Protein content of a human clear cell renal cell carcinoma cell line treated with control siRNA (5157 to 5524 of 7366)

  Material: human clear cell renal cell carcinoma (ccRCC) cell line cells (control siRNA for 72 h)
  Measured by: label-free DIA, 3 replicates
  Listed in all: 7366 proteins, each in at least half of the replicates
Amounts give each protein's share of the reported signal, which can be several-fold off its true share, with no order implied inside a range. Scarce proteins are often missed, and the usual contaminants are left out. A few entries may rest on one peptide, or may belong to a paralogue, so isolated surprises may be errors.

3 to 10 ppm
  A6NLF2
  AAR2 – Protein AAR2 homolog
  ABCA3 – Phospholipid-transporting ATPase ABCA3
  ABHD5 – 1-acylglycerol-3-phosphate O-acyltransferase ABHD5
  ACSS1 – Acetyl-coenzyme A synthetase 2-like, mitochondrial
  ACTR5 – Actin-related protein 5
  ACVR1 – Activin receptor type-1
  ADAMTS1 – A disintegrin and metalloproteinase with thrombospondin motifs 1
  AFG2B – ATPase family gene 2 protein homolog B
  AFTPH – Aftiphilin
  AGPAT3 – 1-acyl-sn-glycerol-3-phosphate acyltransferase gamma
  AHDC1 – Transcription factor Gibbin
  AKT2 – RAC-beta serine/threonine-protein kinase
  ALAD – Delta-aminolevulinic acid dehydratase
  ALG10/ALG10B – Dol-P-Glc:Glc(2)Man(9)GlcNAc(2)-PP-Dol alpha-1,2-glucosyltransferase
  ALG11 – GDP-Man:Man(3)GlcNAc(2)-PP-Dol alpha-1,2-mannosyltransferase
  ALKBH4 – Alpha-ketoglutarate-dependent dioxygenase alkB homolog 4
  ALKBH8 – tRNA (carboxymethyluridine(34)-5-O)-methyltransferase ALKBH8
  AMPD3 – AMP deaminase 3
  ANKS1A – Ankyrin repeat and SAM domain-containing protein 1A
  ANKS3 – Ankyrin repeat and SAM domain-containing protein 3
  AP4M1 – AP-4 complex subunit mu-1
  APLF – Aprataxin and PNK-like factor
  ARFRP1 – ADP-ribosylation factor-related protein 1
  ARMC9 – LisH domain-containing protein ARMC9
  ARRDC1 – Arrestin domain-containing protein 1
  ARV1 – Protein ARV1
  ATF7IP – Activating transcription factor 7-interacting protein 1
  ATG2B – Autophagy-related protein 2 homolog B
  BACE2 – Beta-secretase 2
  BECN1 – Beclin-1
  BIRC2 – Baculoviral IAP repeat-containing protein 2
  BLM – RecQ-like DNA helicase BLM
  BOD1 – Biorientation of chromosomes in cell division protein 1
  BORCS8 – BLOC-1-related complex subunit 8
  BRAP – BRCA1-associated protein
  BTBD1 – BTB/POZ domain-containing protein 1
  BUB1B – Mitotic checkpoint serine/threonine-protein kinase BUB1 beta
  C18orf21 – UPF0711 protein C18orf21
  C19orf12 – Protein C19orf12
  C2CD2 – C2 domain-containing protein 2
  C6orf120 – UPF0669 protein C6orf120
  C9orf78 – Splicing factor C9orf78
  CARD19 – Caspase recruitment domain-containing protein 19
  CAV2 – Caveolin-2
  CBLL1 – E3 ubiquitin-protein ligase Hakai
  CBX4 – E3 SUMO-protein ligase CBX4
  CCNT2 – Cyclin-T2
  CCPG1 – Cell cycle progression protein 1
  CDA – Cytidine deaminase
  CDC20 – Cell division cycle protein 20 homolog
  CDC26 – Anaphase-promoting complex subunit CDC26
  CDC42SE2 – CDC42 small effector protein 2
  CDK13 – Cyclin-dependent kinase 13
  CDKN1B – Cyclin-dependent kinase inhibitor 1B
  CENATAC – Centrosomal AT-AC splicing factor
  CEP135 – Centrosomal protein of 135 kDa
  CEP43 – Centrosomal protein 43
  CEP85 – Centrosomal protein of 85 kDa
  CEP97 – Centrosomal protein of 97 kDa
  CETN3 – Centrin-3
  CGN – Cingulin
  CHAC2 – Glutathione-specific gamma-glutamylcyclotransferase 2
  CHD6/CHD8/CHD7 – Chromodomain-helicase-DNA-binding protein 6
  CHEK2 – Serine/threonine-protein kinase Chk2
  CHUK – Inhibitor of nuclear factor kappa-B kinase subunit alpha
  CKAP2L – Cytoskeleton-associated protein 2-like
  CLASRP – CLK4-associating serine/arginine rich protein
  CMC4 – Cx9C motif-containing protein 4
  CNOT10 – CCR4-NOT transcription complex subunit 10
  COG8 – Conserved oligomeric Golgi complex subunit 8
  COL13A1 – Collagen alpha-1(XIII) chain
  COL5A3 – Collagen alpha-3(V) chain
  CRIP2 – Cysteine-rich protein 2
  CRLS1 – Cardiolipin synthase (CMP-forming)
  CSRP2 – Cysteine and glycine-rich protein 2
  CTDSP1 – Carboxy-terminal domain RNA polymerase II polypeptide A small phosphatase 1
  CTIF – CBP80/20-dependent translation initiation factor
  DCAF6 – DDB1- and CUL4-associated factor 6
  DCAF8 – DDB1- and CUL4-associated factor 8
  DCUN1D5 – DCN1-like protein 5
  DERA – Deoxyribose-phosphate aldolase
  DGAT1 – Diacylglycerol O-acyltransferase 1
  DHFR – Dihydrofolate reductase
  DHRS11 – Dehydrogenase/reductase SDR family member 11
  DHRS7B – Dehydrogenase/reductase SDR family member 7B
  DHRSX – Polyprenol dehydrogenase
  DHX38 – Pre-mRNA-splicing factor ATP-dependent RNA helicase PRP16
  DMAC2L – ATP synthase subunit s, mitochondrial
  DNAH9 – Dynein axonemal heavy chain 9
  DNAJB12 – DnaJ homolog subfamily B member 12
  DNAJB2 – DnaJ homolog subfamily B member 2
  DNAJC14 – DnaJ homolog subfamily C member 14
  DNAJC21 – DnaJ homolog subfamily C member 21
  DNAJC5 – DnaJ homolog subfamily C member 5
  DNER – Delta and Notch-like epidermal growth factor-related receptor
  DNMT3A – DNA (cytosine-5)-methyltransferase 3A
  DOCK6 – Dedicator of cytokinesis protein 6
  DSN1 – Kinetochore-associated protein DSN1 homolog
  DSP – Desmoplakin
  DTNBP1 – Dysbindin
  ECE1 – Endothelin-converting enzyme 1
  EFR3A – Protein EFR3 homolog A
  EHHADH – Peroxisomal bifunctional enzyme
  EHMT1 – Histone-lysine N-methyltransferase EHMT1
  ELK1 – ETS domain-containing protein Elk-1
  EP400 – E1A-binding protein p400
  ERF – ETS domain-containing transcription factor ERF
  ERMP1 – Endoplasmic reticulum metallopeptidase 1
  EVI5 – Ecotropic viral integration site 5 protein homolog
  EXOC6/EXOC6B – Exocyst complex component 6
  EXT2 – Exostosin-2
  FAM168A – Protein FAM168A
  FAM234B – Protein FAM234B
  FAM98C – Protein FAM98C
  FBXO4 – F-box only protein 4
  FEZ2 – Fasciculation and elongation protein zeta-2
  FKRP – Ribitol 5-phosphate transferase FKRP
  FMNL1 – Formin-like protein 1
  FNBP1L – Formin-binding protein 1-like
  FOCAD – Focadhesin
  FPGT – Fucose-1-phosphate guanylyltransferase
  FRK – Tyrosine-protein kinase FRK
  FRMD4A – FERM domain-containing protein 4A
  FZD7/FZD2 – Frizzled-7
  GALNS – N-acetylgalactosamine-6-sulfatase
  GALNT1 – Polypeptide N-acetylgalactosaminyltransferase 1
  GINS3 – DNA replication complex GINS protein PSF3
  GINS4 – DNA replication complex GINS protein SLD5
  GOLPH3L – Golgi phosphoprotein 3-like
  GPR155 – Lysosomal cholesterol signaling protein
  GPRIN1 – G protein-regulated inducer of neurite outgrowth 1
  GRK2/GRK3 – Beta-adrenergic receptor kinase 1
  HACD1 – Very-long-chain (3R)-3-hydroxyacyl-CoA dehydratase 1
  HDHD2 – Haloacid dehalogenase-like hydrolase domain-containing protein 2
  HEG1 – Protein HEG homolog 1
  HERC1 – Probable E3 ubiquitin-protein ligase HERC1
  HEXIM2 – Protein HEXIM2
  HLA-E – HLA class I histocompatibility antigen, alpha chain E
  HMGN5 – High mobility group nucleosome-binding domain-containing protein 5
  HOXB9 – Homeobox protein Hox-B9
  HYI – Putative hydroxypyruvate isomerase
  INTS12 – Integrator complex subunit 12
  INTS6 – Integrator complex subunit 6
  INTS9 – Integrator complex subunit 9
  IRF2BPL – Probable E3 ubiquitin-protein ligase IRF2BPL
  IRF9 – Interferon regulatory factor 9
  JTB – Protein JTB
  KANK2 – KN motif and ankyrin repeat domain-containing protein 2
  KAZN – Kazrin
  KCTD12 – BTB/POZ domain-containing protein KCTD12
  KCTD14 – BTB/POZ domain-containing protein KCTD14
  KHDC4 – KH homology domain-containing protein 4
  KIF13B – Kinesin-like protein KIF13B
  KIF15 – Kinesin-like protein KIF15
  KIF16B – Kinesin-like protein KIF16B
  KIF18B – Kinesin-like protein KIF18B
  KIF22 – Kinesin-like protein KIF22
  LDB1 – LIM domain-binding protein 1
  LENG8 – Leukocyte receptor cluster member 8
  LEPROT – Leptin receptor gene-related protein
  LONP2 – Lon protease homolog 2, peroxisomal
  LRATD2 – Protein LRATD2
  LRIF1 – Ligand-dependent nuclear receptor-interacting factor 1
  LRRC20 – Leucine-rich repeat-containing protein 20
  LRRIQ1 – Leucine-rich repeat- and IQ domain-containing protein 1
  LYRM7 – Complex III assembly factor LYRM7
  MACO1 – Macoilin
  MAOA – Amine oxidase [flavin-containing] A
  MAP2K7 – Dual specificity mitogen-activated protein kinase kinase 7
  MAP3K7 – Mitogen-activated protein kinase kinase kinase 7
  MCEE – Methylmalonyl-CoA epimerase, mitochondrial
  MCUR1 – Mitochondrial calcium uniporter regulator 1
  MED9 – Mediator of RNA polymerase II transcription subunit 9
  MPC2 – Mitochondrial pyruvate carrier 2
  MRPL30 – Large ribosomal subunit protein uL30m
  MT-CO3 – Cytochrome c oxidase subunit 3
  MT-ND2 – NADH-ubiquinone oxidoreductase chain 2
  MTFMT – Methionyl-tRNA formyltransferase, mitochondrial
  MTFR1 – Mitochondrial fission regulator 1
  MTHFS – 5-formyltetrahydrofolate cyclo-ligase
  MTMR1 – Phosphatidylinositol-3-phosphate phosphatase MTMR1
  MTMR10 – Myotubularin-related protein 10
  MVK – Mevalonate kinase
  MYD88 – Myeloid differentiation primary response protein MyD88
  MYOM1 – Myomesin-1
  NADK2 – NAD kinase 2, mitochondrial
  NBR1 – Next to BRCA1 gene 1 protein
  NCKIPSD – NCK-interacting protein with SH3 domain
  NCOR1 – Nuclear receptor corepressor 1
  NDUFA3 – NADH dehydrogenase [ubiquinone] 1 alpha subcomplex subunit 3
  NDUFAF5 – Arginine-hydroxylase NDUFAF5, mitochondrial
  NFIB/NFIC/NFIA – Nuclear factor 1 B-type
  NFXL1 – NF-X1-type zinc finger protein NFXL1
  NGLY1 – Peptide-N(4)-(N-acetyl-beta-glucosaminyl)asparagine amidase
  NGRN – Neugrin
  NHERF2 – Na(+)/H(+) exchange regulatory cofactor NHE-RF2
  NKIRAS2 – NF-kappa-B inhibitor-interacting Ras-like protein 2
  NKTR – NK-tumor recognition protein
  NMNAT1 – Nicotinamide/nicotinic acid mononucleotide adenylyltransferase 1
  NMRAL1 – NmrA-like family domain-containing protein 1
  NR3C1 – Glucocorticoid receptor
  NSL1 – Kinetochore-associated protein NSL1 homolog
  NTHL1 – Endonuclease III-like protein 1
  NUP42 – Nucleoporin NUP42
  OARD1 – ADP-ribose glycohydrolase OARD1
  OR4L1 – Olfactory receptor 4L1
  OTUD5 – OTU domain-containing protein 5
  OXLD1 – Oxidoreductase-like domain-containing protein 1
  P4HTM – Transmembrane prolyl 4-hydroxylase
  PAAT – ATPase PAAT
  PAG1 – Phosphoprotein associated with glycosphingolipid-enriched microdomains 1
  PARP9 – Protein mono-ADP-ribosyltransferase PARP9
  PAXIP1 – PAX-interacting protein 1
  PCCA – Propionyl-CoA carboxylase alpha chain, mitochondrial
  PCYOX1L – Prenylcysteine oxidase 1-like
  PDF – Peptide deformylase, mitochondrial
  PDK1 – [Pyruvate dehydrogenase (acetyl-transferring)] kinase isozyme 1, mitochondrial
  PHF10 – PHD finger protein 10
  PHLDB1 – Pleckstrin homology-like domain family B member 1
  PIK3CB – Phosphatidylinositol 4,5-bisphosphate 3-kinase catalytic subunit beta isoform
  PIK3CD – Phosphatidylinositol 4,5-bisphosphate 3-kinase catalytic subunit delta isoform
  PIKFYVE – 1-phosphatidylinositol 3-phosphate 5-kinase
  PKP2 – Plakophilin-2
  PLBD1 – Phospholipase B-like 1
  PLCD3 – 1-phosphatidylinositol 4,5-bisphosphate phosphodiesterase delta-3
  PLCG2 – 1-phosphatidylinositol 4,5-bisphosphate phosphodiesterase gamma-2
  PLPP3 – Phospholipid phosphatase 3
  PM20D2 – Xaa-Arg dipeptidase
  PMS1 – PMS1 protein homolog 1
  POLA1 – DNA polymerase alpha catalytic subunit
  POP5 – Ribonuclease P/MRP protein subunit POP5
  POU2F1 – POU domain, class 2, transcription factor 1
  PPIAL4A – Peptidyl-prolyl cis-trans isomerase A-like 4A
  PPP2R5B/PPP2R5E – Serine/threonine-protein phosphatase 2A 56 kDa regulatory subunit beta isoform
  PPP3R1 – Calcineurin subunit B type 1
  PRAMEF17 – PRAME family member 17
  PRIM1 – DNA primase small subunit
  PRKCD – Protein kinase C delta type
  PSG5 – Pregnancy-specific beta-1-glycoprotein 5
  PTPN14 – Tyrosine-protein phosphatase non-receptor type 14
  PTX3 – Pentraxin-related protein PTX3
  PXMP2 – Peroxisomal membrane protein 2
  PYGM – Glycogen phosphorylase, muscle form
  PYGO2 – Pygopus homolog 2
  RAB3IP – Rab-3A-interacting protein
  RBM15B – Putative RNA-binding protein 15B
  RDH10 – Retinol dehydrogenase 10
  REL – Proto-oncogene c-Rel
  RERE – Arginine-glutamic acid dipeptide repeats protein
  RFTN1 – Raftlin
  RFX5 – DNA-binding protein RFX5
  RGPD5 – RANBP2-like and GRIP domain-containing protein 5/6
  RMND5A – E3 ubiquitin-protein transferase RMND5A
  RNF170 – E3 ubiquitin-protein ligase RNF170
  RNF216 – E3 ubiquitin-protein ligase RNF216
  RPAP1 – RNA polymerase II-associated protein 1
  RTL8C – Retrotransposon Gag-like protein 8C
  RYBP – RING1 and YY1-binding protein
  SAV1 – Protein salvador homolog 1
  SCRN3 – Secernin-3
  SECISBP2L – Selenocysteine insertion sequence-binding protein 2-like
  SELENOO – Protein adenylyltransferase SelO, mitochondrial
  SEMA3C – Semaphorin-3C
  SGF29 – SAGA-associated factor 29
  SH3BP5L – SH3 domain-binding protein 5-like
  SHOC2 – Leucine-rich repeat protein SHOC-2
  SIGMAR1 – Sigma non-opioid intracellular receptor 1
  SIKE1 – Suppressor of IKBKE 1
  SIRT3 – NAD-dependent protein deacetylase sirtuin-3, mitochondrial
  SIRT5 – NAD-dependent protein deacylase sirtuin-5, mitochondrial
  SLC19A1 – Reduced folate transporter
  SLC35F5 – Solute carrier family 35 member F5
  SLC39A1 – Zinc transporter ZIP1
  SLC44A1 – Choline transporter-like protein 1
  SLC49A4 – Solute carrier family 49 member 4
  SLC5A3 – Sodium/myo-inositol cotransporter
  SLC7A11 – Cystine/glutamate transporter
  SNCB – Beta-synuclein
  SNIP1 – Smad nuclear-interacting protein 1
  SNX18 – Sorting nexin-18
  SNX30 – Sorting nexin-30
  SNX7 – Sorting nexin-7
  SPAG5 – Sperm-associated antigen 5
  SPPL3 – Signal peptide peptidase-like 3
  SQLE – Squalene monooxygenase
  SRGAP2/SRGAP1 – SLIT-ROBO Rho GTPase-activating protein 2
  SS18 – Protein SSXT
  SSH3 – Protein phosphatase Slingshot homolog 3
  SSNA1 – Microtubule nucleation factor SSNA1
  STARD3NL – STARD3 N-terminal-like protein
  STAU2 – Double-stranded RNA-binding protein Staufen homolog 2
  STX17 – Syntaxin-17
  SUDS3 – Sin3 histone deacetylase corepressor complex component SDS3
  SUMF1 – Formylglycine-generating enzyme
  TAF6L – TAF6-like RNA polymerase II p300/CBP-associated factor-associated factor 65 kDa subunit 6L
  TANC1 – Protein TANC1
  TAOK2 – Serine/threonine-protein kinase TAO2
  TARBP1 – tRNA (guanosine(18)-2'-O)-methyltransferase TARBP1
  TBC1D5 – TBC1 domain family member 5
  TDP2 – Tyrosyl-DNA phosphodiesterase 2
  TERF2 – Telomeric repeat-binding factor 2
  THAP11 – THAP domain-containing protein 11
  THEM4 – Acyl-coenzyme A thioesterase THEM4
  TK2 – Thymidine kinase 2, mitochondrial
  TMEM102 – Transmembrane protein 102
  TMEM131 – Transmembrane protein 131
  TMEM147 – BOS complex subunit TMEM147
  TMEM161B – Transmembrane protein 161B
  TMEM177 – Transmembrane protein 177
  TNFAIP3 – Tumor necrosis factor alpha-induced protein 3
  TOP3A – DNA topoisomerase 3-alpha
  TPCN1 – Two pore channel protein 1
  TRAFD1 – TRAF-type zinc finger domain-containing protein 1
  TRAPPC2/TRAPPC2B – Trafficking protein particle complex subunit 2
  TRIM26 – Tripartite motif-containing protein 26
  TRMU – Mitochondrial tRNA-specific 2-thiouridylase 1
  TSC2 – Tuberin
  TSPAN13 – Tetraspanin-13
  TSPAN6 – Tetraspanin-6
  TTC17 – Tetratricopeptide repeat protein 17
  TTC39B – Tetratricopeptide repeat protein 39B
  TTL – Tubulin--tyrosine ligase
  TUBGCP4 – Gamma-tubulin complex component 4
  TUFT1 – Tuftelin
  TUSC2 – Tumor suppressor candidate 2
  TUSC3 – Dolichyl-diphosphooligosaccharide--protein glycosyltransferase subunit TUSC3
  TXNDC15 – Thioredoxin domain-containing protein 15
  TXNRD2 – Thioredoxin reductase 2, mitochondrial
  UBAC1 – Ubiquitin-associated domain-containing protein 1
  UBAP1 – Ubiquitin-associated protein 1
  UBTD2/UBTD1 – Ubiquitin domain-containing protein 2
  UEVLD – Ubiquitin-conjugating enzyme E2 variant 3
  UHRF2 – E3 ubiquitin-protein ligase UHRF2
  UNC119 – Protein unc-119 homolog A
  UNC119B/UNC119 – Protein unc-119 homolog B
  UPRT – Uracil phosphoribosyltransferase homolog
  UQCC1 – Ubiquinol-cytochrome c reductase complex assembly factor 1
  UQCC3 – Ubiquinol-cytochrome-c reductase complex assembly factor 3
  UQCC4 – Ubiquinol-cytochrome c reductase complex assembly factor 4
  USP13 – Ubiquitin carboxyl-terminal hydrolase 13
  USP33 – Ubiquitin carboxyl-terminal hydrolase 33
  UXS1 – UDP-glucuronic acid decarboxylase 1
  VEZT – Vezatin
  VIPAS39 – Spermatogenesis-defective protein 39 homolog
  VMP1 – Vacuole membrane protein 1
  VPS37A – Vacuolar protein sorting-associated protein 37A
  VPS8 – Vacuolar protein sorting-associated protein 8 homolog
  WARS2 – Tryptophan--tRNA ligase, mitochondrial
  WASF1 – Actin-binding protein WASF1
  WASHC1/WASH3P/WASH2P – WASH complex subunit 1
  WDCP – WD repeat and coiled-coil-containing protein
  WDR20 – WD repeat-containing protein 20
  WNT5B – Protein Wnt-5b
  WRAP53 – Telomerase Cajal body protein 1
  XXYLT1 – Xyloside xylosyltransferase 1
  XYLB – Xylulose kinase
  YJU2 – Splicing factor YJU2
  ZC3H18 – Zinc finger CCCH domain-containing protein 18
  ZDHHC6 – Palmitoyltransferase ZDHHC6
  ZEB2 – Zinc finger E-box-binding homeobox 2
  ZFAND6 – AN1-type zinc finger protein 6
  ZMYM1 – Zinc finger MYM-type protein 1
  ZMYND8 – MYND-type zinc finger-containing chromatin reader ZMYND8
  ZNF277 – Zinc finger protein 277
  ZNF34 – Zinc finger protein 34
  ZYG11B – Protein zyg-11 homolog B
  ZZEF1 – Zinc finger ZZ-type and EF-hand domain-containing protein 1